# Human HEK293 suspension cells 72 h after AAV5 triple transfection versus mock [1-205 of 411]

Recombinant adeno-associated virus (AAV) vectors for gene therapy are commonly made by co-transfecting HEK293 cells with three plasmids using polyethylenimine (PEI). One plasmid carries the vector genome (here GFP driven by a CMV promoter), one carries the AAV rep genes and the serotype 5 capsid genes, and one supplies the adenoviral helper functions. Suspension-adapted 293-F cells were transfected this way or given fresh medium only, then lysed 72 hours later for whole-cell proteomics.

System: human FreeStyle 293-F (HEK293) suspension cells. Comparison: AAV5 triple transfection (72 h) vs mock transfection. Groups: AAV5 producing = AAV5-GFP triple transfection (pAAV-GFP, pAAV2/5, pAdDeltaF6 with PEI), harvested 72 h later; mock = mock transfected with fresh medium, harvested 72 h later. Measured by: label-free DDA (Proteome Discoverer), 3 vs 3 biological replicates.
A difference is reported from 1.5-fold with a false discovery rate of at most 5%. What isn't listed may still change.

Of 4780 proteins compared, 186 were higher and 225 lower in “AAV5 producing” than in “mock”.

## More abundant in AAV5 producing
• MEGF8, Multiple epidermal growth factor-like domains protein 8 [Q7Z7M0] [7.8x, 3/3 agree, q=0.001]
• CLGN, Calmegin [O14967] [6x, 3/3 agree, q=0.008]
• POLR2D, DNA-directed RNA polymerase II subunit RPB4 [O15514] [5x, 3/3 agree, q=0.006]
• UTP14A, U3 small nucleolar RNA-associated protein 14 homolog A [Q9BVJ6] [4.9x, 3/3 agree, q=0.009]
• RAB11FIP5, Rab11 family-interacting protein 5 [A0A1B0GTL5] [4.8x, 3/3 agree, q=0.008]
• POP7, Ribonuclease P protein subunit p20 [O75817] [4.6x, 3/3 agree, q=0.006]
• FADS2, Acyl-CoA 6-desaturase [O95864] [4.3x, 3/3 agree, q=0.005]
• DMAP1, DNA methyltransferase 1-associated protein 1 [Q9NPF5] [4.1x, 3/3 agree, q=0.02]
• DHX37, Probable ATP-dependent RNA helicase DHX37 [Q8IY37] [4x, 3/3 agree, q=0.006]
• ZBED1, E3 SUMO-protein ligase ZBED1 [O96006] [3.8x, 3/3 agree, q=0.004]
• POFUT2, GDP-fucose protein O-fucosyltransferase 2 [Q9Y2G5] [3.7x, 3/3 agree, q=0.003]
• EMC10, ER membrane protein complex subunit 10 [M0R2A0] [3.7x, 3/3 agree, q=0.002]
• HMGN1, Non-histone chromosomal protein HMG-14 [P05114] [3.6x, 3/3 agree, q=0.006]
• DNAJB6, DnaJ homolog subfamily B member 6 [E9PH18] [3.4x, 3/3 agree, q=0.04]
• ROBO1, Roundabout homolog 1 [A0A087WTM1] [3.3x, 3/3 agree, q=0.01]
• EARS2, Nondiscriminating glutamyl-tRNA synthetase EARS2, mitochondrial [Q5JPH6] [3.3x, 3/3 agree, q=0.02]
• STC1, Stanniocalcin-1 [P52823] [3.2x, 3/3 agree, q=0.02]
• ZNF622, Cytoplasmic 60S subunit biogenesis factor ZNF622 [Q969S3] [3.2x, 3/3 agree, q=0.01]
• CLASRP, CLK4-associating serine/arginine-rich protein [F5H0Q6] [3.1x, 3/3 agree, q=0.003]
• DDA1, DET1- and DDB1-associated protein 1 [Q9BW61] [3.1x, 3/3 agree, q=0.01]
• MED23, Mediator of RNA polymerase II transcription subunit 23 [Q9ULK4] [3.1x, 3/3 agree, q=0.03]
• SMYD5, Protein-lysine N-trimethyltransferase SMYD5 [Q6GMV2] [3x, 3/3 agree, q=0.02]
• LMCD1, LIM and cysteine-rich domains protein 1 [Q9NZU5] [3x, 3/3 agree, q=0.04]
• HMGN3, High mobility group nucleosome-binding domain-containing protein 3 [Q15651] [3x, 3/3 agree, q=0.007]
• LETMD1, LETM1 domain-containing protein 1 [Q6P1Q0] [2.9x, 3/3 agree, q=0.03]
• C1orf198, Uncharacterized protein C1orf198 [Q9H425] [2.9x, 3/3 agree, q=0.01]
• PTBP2, Polypyrimidine tract-binding protein 2 [Q9UKA9] [2.9x, 3/3 agree, q=0.0009]
• CCDC12, Coiled-coil domain-containing protein 12 [Q8WUD4] [2.8x, 3/3 agree, q=0.003]
• GGT7, Glutathione hydrolase 7 [Q9UJ14] [2.7x, 3/3 agree, q=0.006]
• RP9, Retinitis pigmentosa 9 protein [Q8TA86] [2.7x, 3/3 agree, q=0.01]
• LUC7L, Putative RNA-binding protein Luc7-like 1 [Q9NQ29] [2.7x, 3/3 agree, q=0.003]
• C1orf52, UPF0690 protein C1orf52 [Q8N6N3] [2.7x, 3/3 agree, q=0.004]
• RIOK2, Serine/threonine-protein kinase RIO2 [Q9BVS4] [2.6x, 3/3 agree, q=0.02]
• SUSD5, Sushi domain-containing protein 5 [H7C2K7] [2.6x, 3/3 agree, q=0.04]
• CCDC8, Coiled-coil domain-containing protein 8 [Q9H0W5] [2.6x, 3/3 agree, q=0.003]
• CTCF, Transcriptional repressor CTCF [A0A2R8Y595] [2.6x, 3/3 agree, q=0.005]
• ECD, Protein ecdysoneless homolog [O95905] [2.5x, 3/3 agree, q=0.02]
• RPUSD3, Mitochondrial mRNA pseudouridine synthase RPUSD3 [Q6P087] [2.5x, 3/3 agree, q=0.03]
• SDAD1, Protein SDA1 [E7EW05] [2.5x, 3/3 agree, q=0.01]
• SENP2, Sentrin-specific protease 2 [Q9HC62] [2.5x, 3/3 agree, q=0.03]
• ALG5, Dolichyl-phosphate beta-glucosyltransferase [Q9Y673] [2.5x, 3/3 agree, q=0.04]
• GTF2H2, General transcription factor IIH subunit 2 [Q13888] [2.4x, 3/3 agree, q=0.01]
• MACROH2A1, Core histone macro-H2A.1 [O75367] [2.4x, 3/3 agree, q=0.03]
• TTC33, Tetratricopeptide repeat protein 33 [Q6PID6] [2.4x, 3/3 agree, q=0.02]
• DHX34, Probable ATP-dependent RNA helicase DHX34 [Q14147] [2.4x, 3/3 agree, q=0.04]
• TASOR, Protein TASOR [Q9UK61] [2.3x, 3/3 agree, q=0.01]
• POLG2, DNA polymerase subunit gamma-2 [Q9UHN1] [2.3x, 3/3 agree, q=0.004]
• UBE2C, Ubiquitin-conjugating enzyme E2 C [O00762] [2.3x, 3/3 agree, q=0.003]
• FAM241A, Uncharacterized protein FAM241A [Q8N8J7] [2.3x, 3/3 agree, q=0.006]
• MDK, Midkine [P21741] [2.3x, 3/3 agree, q=0.05]
• SUPT4H1, Transcription elongation factor SPT4 [P63272] [2.2x, 3/3 agree, q=0.01]
• UQCRH, Cytochrome b-c1 complex subunit 6, mitochondrial [P07919] [2.2x, 3/3 agree, q=0.007]
• HAPLN3, Hyaluronan and proteoglycan link protein 3 [H3BTH8] [2.2x, 3/3 agree, q=0.02]
• MT-ATP8, ATP synthase F(0) complex subunit 8 [P03928] [2.2x, 3/3 agree, q=0.03]
• RANBP10, Ran-binding protein 10 [Q6VN20] [2.2x, 3/3 agree, q=0.04]
• GTPBP10, GTP-binding protein 10 [A4D1E9] [2.2x, 3/3 agree, q=0.009]
• CTSH, Pro-cathepsin H [P09668] [2.2x, 3/3 agree, q=0.04]
• VIM, Vimentin [P08670] [2.1x, 3/3 agree, q=0.007]
• ANAPC4, Anaphase-promoting complex subunit 4 [Q9UJX5] [2.1x, 2/2 agree, q=0.04]
• TADA3, Transcriptional adapter 3 [O75528] [2.1x, 3/3 agree, q=0.05]
• GTSE1, G2 and S phase-expressed protein 1 [Q9NYZ3] [2.1x, 3/3 agree, q=0.005]
• ACSF3, Malonate--CoA ligase ACSF3, mitochondrial [Q4G176] [2.1x, 3/3 agree, q=0.007]
• WDCP, WD repeat and coiled-coil-containing protein [Q9H6R7] [2.1x, 3/3 agree, q=0.04]
• MANEA, Glycoprotein endo-alpha-1,2-mannosidase [Q5SRI9] [2.1x, 3/3 agree, q=0.04]
• BAG5, BAG family molecular chaperone regulator 5 [Q9UL15] [2.1x, 3/3 agree, q=0.03]
• SYF2, Pre-mRNA-splicing factor SYF2 [O95926] [2x, 3/3 agree, q=0.03]
• DPH5, Diphthine methyl ester synthase [Q9H2P9] [2x, 3/3 agree, q=0.004]
• SEPHS2, Selenide, water dikinase 2 [Q99611] [2x, 3/3 agree, q=0.02]
• MAX, Protein max [G3V5L1] [2x, 3/3 agree, q=0.02]
• MLLT11, Protein AF1q [Q13015] [2x, 3/3 agree, q=0.003]
• POGLUT1, Protein O-glucosyltransferase 1 [Q8NBL1] [2x, 3/3 agree, q=0.03]
• ELOVL5, Very long chain fatty acid elongase 5 [Q9NYP7] [2x, 3/3 agree, q=0.03]
• DNAJB12, DnaJ homolog subfamily B member 12 [Q9NXW2] [1.9x, 3/3 agree, q=0.04]
• IGBP1, Immunoglobulin-binding protein 1 [P78318] [1.9x, 3/3 agree, q=0.01]
• RIPK1, Receptor-interacting serine/threonine-protein kinase 1 [Q13546] [1.9x, 3/3 agree, q=0.02]
• SNAP23, Synaptosomal-associated protein 23 [O00161] [1.9x, 3/3 agree, q=0.003]
• NCOA5, Nuclear receptor coactivator 5 [Q9HCD5] [1.9x, 3/3 agree, q=0.008]
• PRP4K, Serine/threonine-protein kinase PRP4 homolog [Q13523] [1.9x, 3/3 agree, q=0.003]
• USP14, Ubiquitin carboxyl-terminal hydrolase 14 [P54578] [1.9x, 3/3 agree, q=0.003]
• H1-3, Histone H1.3 [P16402] [1.9x, 3/3 agree, q=0.005]
• GALNT1, Polypeptide N-acetylgalactosaminyltransferase 1 [Q10472] [1.9x, 3/3 agree, q=0.03]
• H2BC18, Histone H2B type 2-F [Q5QNW6] [1.9x, 3/3 agree, q=0.01]
• ATOX1, Copper transport protein ATOX1 [E5RGN3] [1.9x, 3/3 agree, q=0.01]
• DUS3L, tRNA-dihydrouridine(47) synthase [NAD(P)(+)]-like [Q96G46] [1.9x, 3/3 agree, q=0.01]
• ZFC3H1, Zinc finger C3H1 domain-containing protein [O60293] [1.9x, 3/3 agree, q=0.02]
• STK24, Serine/threonine-protein kinase 24 [B4DR80] [1.9x, 3/3 agree, q=0.02]
• HEXIM1, Protein HEXIM1 [O94992] [1.9x, 3/3 agree, q=0.005]
• FTH1, Ferritin heavy chain [P02794] [1.9x, 3/3 agree, q=0.01]
• NDUFB6, Complex I-B17 [A0A087WZX2] [1.9x, 3/3 agree, q=0.009]
• SRSF10, Serine/arginine-rich splicing factor 10 [O75494] [1.8x, 3/3 agree, q=0.02]
• GID4, Glucose-induced degradation protein 4 homolog [Q8IVV7] [1.8x, 3/3 agree, q=0.04]
• NUDT1, Oxidized purine nucleoside triphosphate hydrolase [P36639] [1.8x, 3/3 agree, q=0.008]
• H1-0, Histone H1.0 [P07305] [1.8x, 3/3 agree, q=0.03]
• POGLUT2, Protein O-glucosyltransferase 2 [Q6UW63] [1.8x, 3/3 agree, q=0.02]
• MAZ, Myc-associated zinc finger protein [P56270] [1.8x, 3/3 agree, q=0.01]
• HLA-B, HLA class I histocompatibility antigen, B alpha chain [P01889] [1.8x, 3/3 agree, q=0.04]
• UTP3, Something about silencing protein 10 [Q9NQZ2] [1.8x, 3/3 agree, q=0.02]
• CEP41, Centrosomal protein of 41 kDa [Q9BYV8] [1.8x, 3/3 agree, q=0.02]
• CDC123, Translation initiation factor eIF2 assembly protein [O75794] [1.8x, 3/3 agree, q=0.03]
• DHFR, Dihydrofolate reductase [P00374] [1.8x, 3/3 agree, q=0.02]
• HMGN2, Non-histone chromosomal protein HMG-17 [P05204] [1.8x, 3/3 agree, q=0.009]
• H2AC21, Histone H2A type 2-B [Q8IUE6] [1.8x, 3/3 agree, q=0.03]

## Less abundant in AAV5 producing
• PHYH, Phytanoyl-CoA dioxygenase, peroxisomal [O14832] [9.4x, 3/3 agree, q=0.0006]
• EIF2AK4, Non-specific serine/threonine protein kinase [H0YME5] [8.6x, 3/3 agree, q=0.002]
• NRCAM, Neuronal cell adhesion molecule [C9JYY6] [7.8x, 2/2 agree, q=0.003]
• SLC20A1, Sodium-dependent phosphate transporter 1 [Q8WUM9] [7.6x, 3/3 agree, q=0.01]
• GCNT1, Beta-1,3-galactosyl-O-glycosyl-glycoprotein beta-1,6-N-acetylglucosaminyltransferase [Q02742] [6.1x, 2/2 agree, q=0.02]
• RFT1, Protein RFT1 homolog [B5MDE0] [6.1x, 3/3 agree, q=0.003]
• SMIM13, Small integral membrane protein 13 [P0DJ93] [5.3x, 2/2 agree, q=0.003]
• SHC1, SHC-transforming protein 1 [P29353] [5.2x, 2/2 agree, q=0.05]
• GLUL, Glutamine synthetase [P15104] [5.1x, 3/3 agree, q=0.0002]
• NFYB, Nuclear transcription factor Y subunit beta [P25208] [5x, 3/3 agree, q=0.01]
• SCRN2, Secernin-2 [J3QL71] [4.9x, 3/3 agree, q=0.003]
• LLPH, Protein LLP homolog [Q9BRT6] [4.7x, 3/3 agree, q=0.005]
• MRC2, C-type mannose receptor 2 [Q9UBG0] [4.7x, 2/2 agree, q=0.03]
• ASL, Argininosuccinate lyase [A0A5F9ZHM8] [4.6x, 2/2 agree, q=0.003]
• POMGNT1, Protein O-linked-mannose beta-1,2-N-acetylglucosaminyltransferase 1 [Q8WZA1] [4.5x, 2/2 agree, q=0.01]
• ACP3, Prostatic acid phosphatase [P15309] [4.4x, 3/3 agree, q=0.005]
• B4GAT1, Beta-1,4-glucuronyltransferase 1 [O43505] [4.3x, 3/3 agree, q=0.0002]
• PEX5, Peroxisomal targeting signal 1 receptor [P50542] [4.2x, 3/3 agree, q=0.006]
• SPRYD7, SPRY domain-containing protein 7 [Q5W111] [4.1x, 3/3 agree, q=0.009]
• CR2, Complement receptor type 2 [P20023] [4.1x, 2/2 agree, q=0.03]
• BCKDK, Branched-chain alpha-ketoacid dehydrogenase kinase [O14874] [4x, 3/3 agree, q=0.003]
• ZNF644, Zinc finger protein 644 [A0A087WZL9] [3.8x, 3/3 agree, q=0.002]
• SLC37A4, Glucose-6-phosphate exchanger SLC37A4 [U3KQS2] [3.7x, 3/3 agree, q=0.006]
• IGFBP2, Insulin-like growth factor-binding protein 2 [P18065] [3.5x, 3/3 agree, q=0.004]
• TAF6, Transcription initiation factor TFIID subunit 6 [P49848] [3.5x, 3/3 agree, q=0.006]
• TTC28, Tetratricopeptide repeat protein 28 [Q96AY4] [3.5x, 2/2 agree, q=0.01]
• ULK3, Serine/threonine-protein kinase ULK3 [Q6PHR2] [3.4x, 3/3 agree, q=0.03]
• DNAJC12, DnaJ homolog subfamily C member 12 [Q9UKB3] [3.3x, 3/3 agree, q=0.04]
• HIRIP3, HIRA-interacting protein 3 [Q9BW71] [3.3x, 3/3 agree, q=0.003]
• ERCC4, DNA repair endonuclease XPF [Q92889] [3.2x, 3/3 agree, q=0.009]
• DDX59, Probable ATP-dependent RNA helicase DDX59 [Q5T1V6] [3.2x, 3/3 agree, q=0.009]
• CBR4, 3-oxoacyl-[acyl-carrier-protein] reductase [Q8N4T8] [3.1x, 3/3 agree, q=0.003]
• MOSPD1, Motile sperm domain-containing protein 1 [Q9UJG1] [3.1x, 3/3 agree, q=0.003]
• ZNF629, Zinc finger protein 629 [Q9UEG4] [3x, 3/3 agree, q=0.03]
• TGFBR3, Transforming growth factor beta receptor type 3 [Q03167] [2.9x, 3/3 agree, q=0.03]
• LEMD2, LEM domain-containing protein 2 [Q8NC56] [2.9x, 3/3 agree, q=0.01]
• OGFR, Opioid growth factor receptor [Q9NZT2] [2.9x, 3/3 agree, q=0.02]
• NOLC1, Nucleolar and coiled-body phosphoprotein 1 [A0A0A0MRM9] [2.9x, 3/3 agree, q=0.001]
• CXCR4, C-X-C chemokine receptor type 4 [P61073] [2.8x, 3/3 agree, q=0.002]
• TBC1D9B, TBC1 domain family member 9B [Q66K14] [2.8x, 3/3 agree, q=0.01]
• TBC1D1, TBC1 domain family member 1 [Q86TI0] [2.8x, 2/2 agree, q=0.01]
• C1R, Complement subcomponent C1r [B4DPQ0] [2.7x, 3/3 agree, q=0.04]
• CHCHD6, MICOS complex subunit MIC25 [J3QTA6] [2.7x, 3/3 agree, q=0.006]
• PODXL2, Podocalyxin-like protein 2 [Q9NZ53] [2.7x, 2/2 agree, q=0.03]
• PHKB, Phosphorylase b kinase regulatory subunit beta [Q93100] [2.7x, 3/3 agree, q=0.001]
• HERC2, E3 ubiquitin-protein ligase HERC2 [O95714] [2.7x, 3/3 agree, q=0.05]
• CDK16, Cyclin-dependent kinase 16 [Q00536] [2.6x, 3/3 agree, q=0.001]
• APEH, Acylamino-acid-releasing enzyme [P13798] [2.6x, 3/3 agree, q=0.0002]
• ACAD11, Acyl-CoA dehydrogenase family member 11 [Q709F0] [2.6x, 3/3 agree, q=0.003]
• RXRB, Retinoic acid receptor RXR-beta [P28702] [2.6x, 3/3 agree, q=0.02]
• DHODH, Dihydroorotate dehydrogenase (quinone), mitochondrial [Q02127] [2.5x, 3/3 agree, q=0.02]
• CUL7, Cullin-7 [A0A669KAU7] [2.5x, 2/2 agree, q=0.02]
• SRGAP2, SLIT-ROBO Rho GTPase-activating protein 2 [O75044] [2.5x, 3/3 agree, q=0.05]
• PRKCD, Protein kinase C delta type [Q05655] [2.5x, 3/3 agree, q=0.007]
• SLC35F6, Solute carrier family 35 member F6 [Q8N357] [2.5x, 3/3 agree, q=0.01]
• SPICE1, Spindle and centriole-associated protein 1 [Q8N0Z3] [2.4x, 3/3 agree, q=0.03]
• BTN2A1, Butyrophilin subfamily 2 member A1 [Q7KYR7] [2.4x, 3/3 agree, q=0.04]
• FARP1, FERM, ARHGEF and pleckstrin domain-containing protein 1 [Q9Y4F1] [2.4x, 3/3 agree, q=0.03]
• SNRPG, Small nuclear ribonucleoprotein G [Q49AN9] [2.4x, 3/3 agree, q=0.005]
• PYCR1, Pyrroline-5-carboxylate reductase 1, mitochondrial [P32322] [2.4x, 3/3 agree, q=0.002]
• UTP18, U3 small nucleolar RNA-associated protein 18 homolog [Q9Y5J1] [2.3x, 3/3 agree, q=0.008]
• NIPSNAP3A, Protein NipSnap homolog 3A [Q9UFN0] [2.3x, 3/3 agree, q=0.004]
• CUEDC2, CUE domain-containing protein 2 [Q9H467] [2.3x, 3/3 agree, q=0.009]
• GALE, UDP-glucose 4-epimerase [Q14376] [2.3x, 3/3 agree, q=0.008]
• SEMA3C, Semaphorin-3C [Q99985] [2.3x, 3/3 agree, q=0.03]
• TRMT5, tRNA (guanine(37)-N(1))-methyltransferase [Q32P41] [2.3x, 3/3 agree, q=0.02]
• KYAT1, Kynurenine--oxoglutarate transaminase 1 [Q16773] [2.3x, 3/3 agree, q=0.04]
• FAHD2A, Oxaloacetate tautomerase FAHD2A, mitochondrial [Q96GK7] [2.2x, 3/3 agree, q=0.001]
• CEP170B, Centrosomal protein of 170 kDa protein B [Q9Y4F5] [2.2x, 3/3 agree, q=0.03]
• DDX19B, ATP-dependent RNA helicase DDX19B [Q9UMR2] [2.2x, 3/3 agree, q=0.03]
• FAT1, Protocadherin Fat 1 [Q14517] [2.2x, 3/3 agree, q=0.02]
• CALU, Calumenin [O43852] [2.2x, 3/3 agree, q=0.001]
• DHPS, Deoxyhypusine synthase [P49366] [2.2x, 3/3 agree, q=0.003]
• FHOD1, FH1/FH2 domain-containing protein 1 [Q9Y613] [2.2x, 3/3 agree, q=0.03]
• ARL6IP4, ADP-ribosylation factor-like protein 6-interacting protein 4 [F8WCT1] [2.2x, 3/3 agree, q=0.006]
• POLD1, DNA polymerase [M0R2B7] [2.2x, 3/3 agree, q=0.04]
• TSPO, Translocator protein [P30536] [2.2x, 3/3 agree, q=0.005]
• TRIM65, E3 ubiquitin-protein ligase TRIM65 [Q6PJ69] [2.2x, 3/3 agree, q=0.02]
• NT5C, 5'(3')-deoxyribonucleotidase, cytosolic type [J3KRC4] [2.1x, 3/3 agree, q=0.003]
• PTPRK, Receptor-type tyrosine-protein phosphatase kappa [Q15262] [2.1x, 3/3 agree, q=0.04]
• TOMM6, Mitochondrial import receptor subunit TOM6 homolog [Q96B49] [2.1x, 3/3 agree, q=0.01]
• TRMT2A, tRNA (uracil-5-)-methyltransferase homolog A [Q8IZ69] [2.1x, 3/3 agree, q=0.006]
• EPN2, Epsin-2 [F6PQP6] [2.1x, 3/3 agree, q=0.04]
• GLG1, Golgi apparatus protein 1 [Q92896] [2.1x, 3/3 agree, q=0.009]
• INF2, Inverted formin-2 [Q27J81] [2.1x, 3/3 agree, q=0.02]
• GATD1, Glutamine amidotransferase-like class 1 domain-containing protein 1 [Q8NB37] [2.1x, 3/3 agree, q=0.03]
• SMPD4, Sphingomyelin phosphodiesterase 4 [Q9NXE4] [2.1x, 3/3 agree, q=0.006]
• LRP2, Low-density lipoprotein receptor-related protein 2 [P98164] [2.1x, 3/3 agree, q=0.03]
• ANKMY2, Ankyrin repeat and MYND domain-containing protein 2 [Q8IV38] [2.1x, 3/3 agree, q=0.03]
• NDRG1, Protein NDRG1 [Q92597] [2.1x, 3/3 agree, q=0.001]
• CKMT1A, Creatine kinase U-type, mitochondrial [P12532] [2.1x, 3/3 agree, q=0.02]
• RAB3A, Ras-related protein Rab-3A [P20336] [2x, 3/3 agree, q=0.03]
• CRBN, Protein cereblon [Q96SW2] [2x, 3/3 agree, q=0.007]
• PEX14, Peroxisomal membrane protein PEX14 [O75381] [2x, 3/3 agree, q=0.003]
• DCXR, L-xylulose reductase [Q7Z4W1] [2x, 3/3 agree, q=0.001]
• SRCAP, Helicase SRCAP [A0A0A0MS59] [2x, 3/3 agree, q=0.009]
• RAB2B, Ras-related protein Rab-2B [Q8WUD1] [2x, 3/3 agree, q=0.03]
• NCSTN, Nicastrin [Q92542] [2x, 3/3 agree, q=0.01]
• TIMM9, Mitochondrial import inner membrane translocase subunit Tim9 [Q9Y5J7] [2x, 3/3 agree, q=0.03]
• QPCTL, Glutaminyl-peptide cyclotransferase-like protein [Q9NXS2] [2x, 3/3 agree, q=0.01]
• APRT, Adenine phosphoribosyltransferase [P07741] [2x, 3/3 agree, q=0.0004]
• ATAT1, Alpha-tubulin N-acetyltransferase 1 [Q5SQI0] [2x, 3/3 agree, q=0.03]
• H3BQ06, Rab-GAP TBC domain-containing protein [2x, 3/3 agree, q=0.04]

Several glycosylation proteins, including GCNT1, POMGNT1, B4GAT1 and RFT1, are lower in producing cells, while the nucleosome-binding proteins HMGN1 and HMGN3 are higher. The control cells received no PEI or plasmid DNA, so the differences reflect transfection and helper-gene expression as well as vector production itself. Viral and GFP proteins were not searched and do not appear.